TG 16:0_18:1_22:0

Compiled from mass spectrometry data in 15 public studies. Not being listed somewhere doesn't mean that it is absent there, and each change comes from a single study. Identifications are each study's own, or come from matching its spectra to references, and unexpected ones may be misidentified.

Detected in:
blood plasma (Mus musculus): 2 studies
basal ganglia (Mus musculus): 2 studies
cerebellum (Mus musculus): 2 studies
cerebral cortex (Mus musculus): 2 studies
hippocampus (Mus musculus): 2 studies
hypothalamus (Mus musculus): 2 studies
medulla (Mus musculus): 2 studies
midbrain (Mus musculus): 2 studies
olfactory bulb (Mus musculus): 2 studies
pons (Mus musculus): 2 studies
thalamus (Mus musculus): 2 studies
liver (Mus musculus): 2 studies
Abram cells (Canis lupus familiaris): 1 study
Angus cells (Canis lupus familiaris): 1 study
C2 cells (Canis lupus familiaris): 1 study
CML10C2 cells (Canis lupus familiaris): 1 study
CML6M cells (Canis lupus familiaris): 1 study
CMT12 cells (Canis lupus familiaris): 1 study
CMT27 cells (Canis lupus familiaris): 1 study
D17 cells (Canis lupus familiaris): 1 study
DH82 cells (Canis lupus familiaris): 1 study
Den-HSA cells (Canis lupus familiaris): 1 study
Gracie cells (Canis lupus familiaris): 1 study
Jones cells (Canis lupus familiaris): 1 study
Moresco cells (Canis lupus familiaris): 1 study
OSA8 cells (Canis lupus familiaris): 1 study
Tyler1 cells (Canis lupus familiaris): 1 study
skeletal muscle (Danio rerio): 1 study
dried blood spots (Homo sapiens): 1 study
blood serum (Homo sapiens): 1 study
liver (Homo sapiens): 1 study
blood plasma (Homo sapiens): 1 study
bone (Homo sapiens): 1 study
Hep3B cells (Homo sapiens): 1 study
ear skin (Mus musculus): 1 study
liver tumor (Mus musculus): 1 study

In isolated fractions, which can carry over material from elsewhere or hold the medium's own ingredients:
culture medium (Homo sapiens): 1 study
culture medium (Mus musculus): 1 study
skeletal muscle, mitochondria (Mus musculus): 1 study

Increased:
hepatocyte-conditioned medium vs fresh medium [culture medium (glucose-free DMEM with 10 mM fructose and 10% dialyzed FBS) conditioned by primary hepatocytes from C57BL/6 mice vs fresh culture medium (glucose-free DMEM with 10 mM fructose and 10% dialyzed FBS) with no cells]: 2.5-fold (n=3)
diabetes vs non-diabetic controls [dried blood spots from older men]: 1.9-fold (n=5)
hepatocyte-specific Fitm2 knockout vs floxed control [liver of chow-fed mice]: 2.5-fold (n=5)